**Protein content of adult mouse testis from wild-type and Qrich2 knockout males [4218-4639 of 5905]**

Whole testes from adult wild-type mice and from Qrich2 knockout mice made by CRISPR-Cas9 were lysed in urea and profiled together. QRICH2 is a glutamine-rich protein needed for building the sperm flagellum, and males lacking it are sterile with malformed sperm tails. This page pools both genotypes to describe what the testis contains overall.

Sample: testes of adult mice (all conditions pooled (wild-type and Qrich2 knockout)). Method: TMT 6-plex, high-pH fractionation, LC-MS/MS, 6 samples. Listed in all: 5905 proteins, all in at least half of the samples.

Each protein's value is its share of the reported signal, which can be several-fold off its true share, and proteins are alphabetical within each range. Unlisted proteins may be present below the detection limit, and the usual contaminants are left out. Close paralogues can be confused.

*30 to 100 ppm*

| Gene | Protein id |
| --- | --- |
| 8030474K03Rik | F6R3T1 |
| Abhd16a | Q9Z1Q2 |
| Abhd5 | Q9DBL9 |
| Acot8 | P58137 |
| Adam1a | Q60813 |
| Adam9 | Q61072 |
| Adat3 | Q6PAT0 |
| AI507597 | Q3V2J3 |
| Aifm2 | Q8BUE4 |
| Ankle2 | Q6P1H6 |
| Ankrd45 | Q810N6 |
| Ankrd49 | Q8VE42 |
| Apoc3 | P33622 |
| Arhgap5 | P97393 |
| Arid1a | A2BH40 |
| Ark2n | Q8BH50 |
| Asf1b | Q9DAP7 |
| Atp5mf | P56135 |
| Atp9a | O70228 |
| Babam1 | Q3UI43 |
| Baiap2l1 | Q9DBJ3 |
| Bloc1s2 | Q9CWG9 |
| Bloc1s4 | Q8VED2 |
| Brap | Q99MP8 |
| C2cd6 | A0A5F8MPU3 |
| Camsap3 | Q80VC9 |
| Carnmt1 | Q80UY1 |
| Cbfb | Q08024 |
| Ccdc88c | Q6VGS5 |
| Ccdc93 | Q7TQK5 |
| Ccp110 | Q7TSH4 |
| Cdc37l1 | Q9CZP7 |
| Cdyl | Q9WTK2 |
| Cep135 | Q6P5D4 |
| Cep85l | A0A1W2P884 |
| Cfap157 | Q0VFX2 |
| Cfap276 | Q9DAD0 |
| Cfap65 | Q3V0B4 |
| Clcn5 | Q9WVD4 |
| Cldn11 | Q60771 |
| Clns1a | Q61189 |
| COA4 | Q8BT51 |
| Coil | Q5SU73 |
| Col15a1 | O35206 |
| Col4a4 | Q9QZR9 |
| Col5a2 | Q3U962 |
| Cpa5 | Q8R4H4 |
| Cpd | O89001 |
| Cpox | P36552 |
| Cpt1c | Q8BGD5 |
| Cst3 | P21460 |
| Ctag2 | Q9D9S4 |
| Ctbp1 | O88712 |
| Ctsh | P49935 |
| Cuta | Q9CQ89 |
| Cxxc1 | Q9CWW7 |
| Cyp2d22 | Q9JKY7 |
| Dda1 | Q9D9Z5 |
| Defb45 | Q3V490 |
| Dennd5b | A2RSQ0 |
| Dnaaf3 | Q3UYV8 |
| Dnajc21 | E9Q8D0 |
| Dnal4 | Q9DCM4 |
| Dpy19l1 | A6X919 |
| Drc7 | Q6V3W6 |
| Dtna | Q9D2N4 |
| Dxo | O70348 |
| Dydc2 | Q9D3X8 |
| Dym | Q8CHY3 |
| Efnb1 | P52795 |
| Epn2 | Q8CHU3 |
| Esyt2 | Q3TZZ7 |
| Fam236c | A0A1B0GSI2 |
| Fbxw5 | Q9QXW2 |
| Fnip1 | Q68FD7 |
| Fto | Q8BGW1 |
| Galm | Q8K157 |
| Gatd1 | Q8BFQ8 |
| Gba1 | P17439 |
| Gcat | O88986 |
| Ggt5 | Q9Z2A9 |
| Gins3 | Q9CY94 |
| Gja1 | P23242 |
| Glipr1l2 | Q9CQ35 |
| Gm3739 | A6NAT7 |
| Gmppb | Q8BTZ7 |
| Gtf3c3 | Q3TMP1 |
| Gusb | P12265 |
| Hace1 | Q3U0D9 |
| Hebp2 | Q9WU63 |
| Hexim1 | Q8R409 |
| Hgh1 | Q8C3I8 |
| Iglv1 | Q9D8W4 |
| Ikzf5 | Q8BU00 |
| Ints2 | Q80UK8 |
| Ipo13 | Q8K0C1 |
| Itpr2 | Q9Z329 |
| Jam3 | Q9D8B7 |
| Jmy | Q9QXM1 |
| Kash5 | Q80VJ8 |
| Kiaa2013 | Q91X21 |
| Klhl36 | Q8R124 |
| Lamtor2 | Q9JHS3 |
| Lelp1 | Q9DAE3 |
| Lonp2 | Q9DBN5 |
| Lrrc1 | Q80VQ1 |
| Lrrc14 | Q8VC16 |
| Ltbp4 | Q8K4G1 |
| Lyzl1 | Q9CPX3 |
| M1ap | Q9Z0E1 |
| Mavs | Q8VCF0 |
| Med17 | Q8VCD5 |
| Med23 | Q80YQ2 |
| Med6 | Q921D4 |
| Mettl2 | Q8BMK1 |
| Mknk1 | O08605 |
| Mms19 | Q9D071 |
| Mrgbp | Q9DAT2 |
| Mrps17 | Q9CQE3 |
| Mrps7 | Q80X85 |
| Msrb3 | Q8BU85 |
| Mt1 | P02802 |
| Myl12b | Q3THE2 |
| Nat9 | Q3UG98 |
| Ncbp3 | Q8BZR9 |
| Ndrg1 | Q62433 |
| Ndufb11b | Q9D9S8 |
| Noc2l | Q9WV70 |
| Nop16 | Q9CPT5 |
| Nop2 | Q922K7 |
| Ntmt1 | Q8R2U4 |
| Nup85 | Q8R480 |
| Papolb | Q9WVP6 |
| Parl | Q5XJY4 |
| Pdcd2l | Q8C5N5 |
| Pde10a | Q8CA95 |
| Peli2/Peli1 | Q8BST6 |
| Pex1 | Q5BL07 |
| Pex11g | Q6P6M5 |
| Phf10 | Q9D8M7 |
| Phf6 | Q9D4J7 |
| Pi4k2a | Q2TBE6 |
| Plcb3 | P51432 |
| Plekhg4 | E9Q7C3 |
| Plod3 | Q9R0E1 |
| Polr1c | P52432 |
| Pomt1 | Q8R2R1 |
| Ppnx | Q8K3S3 |
| Ppp3r1 | Q63810 |
| Prkaa1/Prkaa2 | Q5EG47 |
| Pus7 | Q91VU7 |
| Pxdn | Q3UQ28 |
| Q91WE4 | Q91WE4 |
| Q9CPS8 | Q9CPS8 |
| Q9D9C7 | Q9D9C7 |
| Rab11fip2 | G3XA57 |
| Rab8b | P61028 |
| Rap1a | P62835 |
| Rbbp7 | Q60973 |
| Rbm31y | Q9D3U4 |
| Rcc1 | Q8VE37 |
| Rdh13 | Q8CEE7 |
| Rnf133 | Q14B02 |
| Rnf14 | Q9JI90 |
| Rnf32 | Q9JIT1 |
| Rpa3 | Q9CQ71 |
| Rpl14 | Q9CR57 |
| Rrp12 | Q6P5B0 |
| Samd15 | F6XZJ7 |
| Scarb1 | Q61009 |
| Scarb2 | O35114 |
| Scoc | Q78YZ6 |
| Selenoo | Q9DBC0 |
| Selenow | P63300 |
| Sf3b4 | Q8QZY9 |
| Sipa1l3 | G3X9J0 |
| Slc7a1 | Q09143 |
| Smad5 | P97454 |
| Smarca2 | Q6DIC0 |
| Sncb | Q91ZZ3 |
| Snx15 | Q91WE1 |
| Snx4 | Q91YJ2 |
| Soat1 | Q61263 |
| Spcs1 | Q9D958 |
| Spon1 | Q8VCC9 |
| Sptlc1 | O35704 |
| Srp19 | Q9D7A6 |
| Stk36 | Q69ZM6 |
| Swap70 | Q6A028 |
| Swi5 | A2AN40 |
| Tamm41 | Q3TUH1 |
| Tcfl5 | Q32NY8 |
| Tgfbr3 | O88393 |
| Tgoln1 | Q62313 |
| Tinagl1 | Q99JR5 |
| Tma7 | Q8K003 |
| Tmem65 | Q4VAE3 |
| Tnxb | Q3V5L4 |
| Tor1a | Q9ER39 |
| Tprg1l | Q9DBS2 |
| Tprn | A2AI08 |
| Traf2 | P39429 |
| Trappc5 | Q9CQA1 |
| Trmt112 | Q9DCG9 |
| Tspan6 | O70401 |
| Tssc4 | Q9JHE7 |
| Ttc7b | E9Q6P5 |
| Ube2f | Q9CY34 |
| Ube2g1 | P62254 |
| Ubl4b | Q9CQ84 |
| Ubqln2 | Q9QZM0 |
| Ubxn7 | Q6P5G6 |
| Ufsp2 | Q99K23 |
| Uhrf1/Uhrf2 | Q8VDF2 |
| Urod | P70697 |
| Usp40 | Q8BWR4 |
| Usp42 | B2RQC2 |
| Utp14a | Q640M1 |
| Utp4 | Q8R2N2 |
| Vps16 | Q920Q4 |
| Vps25 | Q9CQ80 |
| Wdr93 | Q402B2 |
| Xlr3b/Xlr3c/Xlr3a | Q6P205 |
| Zer1 | Q80ZJ6 |
| Znf385a | Q8VD12 |

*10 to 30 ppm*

| Gene | Accession |
| --- | --- |
| 1700013D24Rik | Q0P521 |
| Acbd5 | Q5XG73 |
| Acp2 | P24638 |
| Adck5 | Q80V03 |
| Aida | Q8C4Q6 |
| Akap10 | O88845 |
| Alkbh3 | Q8K1E6 |
| Alox12 | P39655 |
| Amot | Q8VHG2 |
| Ap1s2 | Q8BW87 |
| Apba1 | B2RUJ5 |
| Armc1 | Q9D7A8 |
| Ascc2 | Q91WR3 |
| Azgp1 | Q64726 |
| B4galnt1 | Q09200 |
| Bag3 | Q9JLV1 |
| C8g | Q8VCG4 |
| Cbx1 | P83917 |
| Ccdc73 | Q8CDM4 |
| Ccdc86 | Q9JJ89 |
| Ccdc92 | Q8VDN4 |
| Cdc20 | Q9JJ66 |
| Cdk19 | Q8BWD8 |
| Cep85 | Q8BMK0 |
| Ces2c | Q91WG0 |
| Cfap119 | Q6NZQ0 |
| Cfap210 | A0JLY1 |
| Cfap46 | E9Q2C0 |
| Clec2m | Q8C634 |
| Cnpy4 | Q8BQ47 |
| Col3a1 | P08121 |
| Coq3 | Q8BMS4 |
| Cpsf4 | Q8BQZ5 |
| Cr1l | Q64735 |
| Crebbp/Ep300 | P45481 |
| Crocc | Q8CJ40 |
| Crtap | Q9CYD3 |
| Cwf19l2 | Q8BG79 |
| Cyhr1 | Q9QXA1 |
| Cyp27a1 | Q9DBG1 |
| Dhodh | O35435 |
| Dhx16 | Q921Y1 |
| Dhx8 | A2A4P0 |
| Dmap1 | Q9JI44 |
| Dnajb12 | Q9QYI4 |
| Dop1a | Q8BL99 |
| Emc2 | Q9CRD2 |
| Eps8 | Q08509 |
| Ergic2 | Q9CR89 |
| Exoc3l1 | Q8BI71 |
| Exosc1 | Q9DAA6 |
| F11r | O88792 |
| Fam118a | Q91YN1 |
| Fam221b | Q8C627 |
| Fastkd2 | Q922E6 |
| Fbxw11/Btrc | Q5SRY7 |
| Fetub | Q9QXC1 |
| Fhad1 | A6PWD2 |
| Fignl1 | Q8BPY9 |
| Flnc | Q8VHX6 |
| Fuca2 | Q99KR8 |
| Fxn | O35943 |
| Fyttd1 | Q91Z49 |
| Gadd45gip1 | Q9CR59 |
| Galnt1 | O08912 |
| Galnt10 | Q6P9S7 |
| Ggact | Q923B0 |
| Golph3 | Q9CRA5 |
| Gosr2 | O35166 |
| Gpcpd1 | Q8C0L9 |
| Gphn | Q8BUV3 |
| Gpn1 | Q8VCE2 |
| Grip1 | Q6X4T6 |
| Gripap1 | Q8VD04 |
| Gxylt1 | Q3UHH8 |
| H1-4 | P43274 |
| Hebp1 | Q9R257 |
| Hm13 | Q9D8V0 |
| Hmox1 | P14901 |
| Hnrnph2 | P70333 |
| Hs1bp3 | Q3TC93 |
| Hsd17b7 | O88736 |
| Ift20 | Q61025 |
| Ikbkg | O88522 |
| Ints10 | Q8K2A7 |
| Isca2 | Q9DCB8 |
| Krt7 | Q9DCV7 |
| Larp1b | Q8BVS5 |
| Lemd2 | Q6DVA0 |
| Leo1 | Q5XJE5 |
| Lin7c | O88952 |
| Lman2l | P59481 |
| Lrch4 | Q921G6 |
| Lsm7 | Q9CQQ8 |
| Macroh2a2 | Q8CCK0 |
| Map2k1 | P31938 |
| Mbl2 | P41317 |
| Med1 | Q925J9 |
| Mier3 | Q3UHF3 |
| Mob4 | Q6PEB6 |
| Mrpl13 | Q9D1P0 |
| Mrpl30 | Q9D7N6 |
| Mrpl53 | Q9D1H8 |
| Mrps31 | Q61733 |
| Mrtfb | P59759 |
| Myof | Q69ZN7 |
| Naa30 | Q8CES0 |
| Nceh1 | Q8BLF1 |
| Nck2 | O55033 |
| Ncoa2 | Q61026 |
| Ndufb8 | Q9D6J5 |
| Nktr | P30415 |
| Nme1 | P15532 |
| Nsmce4a | G3XA30 |
| Nt5dc3 | Q3UHB1 |
| Opa3 | A0A0U1RPB1 |
| Osgep | Q8BWU5 |
| Pak1ip1 | Q9DCE5 |
| Peg10 | Q7TN75 |
| Pex26 | Q8BGI5 |
| Phaf1 | Q922R1 |
| Phf3 | B2RQG2 |
| Phospho1 | Q8R2H9 |
| Plin1 | Q8CGN5 |
| Pmfbp1 | Q9WVQ0 |
| Pnma1 | Q8C1C8 |
| Pnpla8 | Q8K1N1 |
| Polr2l | P62876 |
| Ppfibp2 | O35711 |
| Ppp1r14bl | Q14BX6 |
| Prkar2b | P31324 |
| Prpf39 | Q8K2Z2 |
| Prss45 | Q8K4I7 |
| Prss54 | Q7M756 |
| Psd3 | Q2PFD7 |
| Pvr | Q91WP1 |
| Pygl | Q9ET01 |
| Rb1 | P13405 |
| Rfk | Q8CFV9 |
| Rhoc | Q62159 |
| Rhpn2 | Q8BWR8 |
| Rmnd5a | Q80YQ8 |
| Rnf214 | Q8BFU3 |
| Rnf216 | P58283 |
| Rpl35 | Q6ZWV7 |
| Rsrc2 | A2RTL5 |
| Rusf1 | Q91W34 |
| Sap130 | Q8BIH0 |
| Sdhaf4 | Q8BTE0 |
| Selenom | Q8VHC3 |
| Senp1 | P59110 |
| Serpina3m | Q03734 |
| Serpinb9 | O08797 |
| Serping1 | P97290 |
| Sfr1 | Q8BP27 |
| Sike1 | Q9CPR7 |
| Sin3a | Q60520 |
| Slc27a4 | Q91VE0 |
| Slc2a5 | Q9WV38 |
| Spcs3 | Q6ZWQ7 |
| Spmap2 | Q9JMB1 |
| Stk16 | O88697 |
| Tacc3 | Q9JJ11 |
| Taf5 | Q8C092 |
| Taf9 | Q8VI33 |
| Tax1bp3 | Q9DBG9 |
| Tbc1d13 | Q8R3D1 |
| Tbc1d17 | Q8BYH7 |
| Tbc1d4 | Q8BYJ6 |
| Tcp10b | Q8C5S9 |
| Tdrd12 | Q9CWU0 |
| Tha1 | Q9DBC9 |
| Thtpa | Q8JZL3 |
| Tia1 | P52912 |
| Tmem245 | B1AZA5 |
| Tmem33 | Q9CR67 |
| Tsx | P70675 |
| Ttc9 | Q3V038 |
| Tut4 | B2RX14 |
| Ubl3 | Q9Z2M6 |
| Ubl7 | Q91W67 |
| Ubtd1/Ubtd2 | Q91WB7 |
| Ubxn8 | Q9QZ49 |
| Uqcc1 | Q9CWU6 |
| Usp25 | P57080 |
| Utp18 | Q5SSI6 |
| Vamp4 | O70480 |
| Vcf1 | A2A6P4 |
| Washc2 | Q6PGL7 |
| Xlr5c | Q9JJR2 |
| Yod1 | Q8CB27 |
| Ypel5 | P62700 |
| Zdhhc19 | Q810M5 |
| Zmym4 | A2A791 |
| Znf593 | Q9DB42 |
| Znf608 | Q56A10 |
| Znf800 | Q0VEE6 |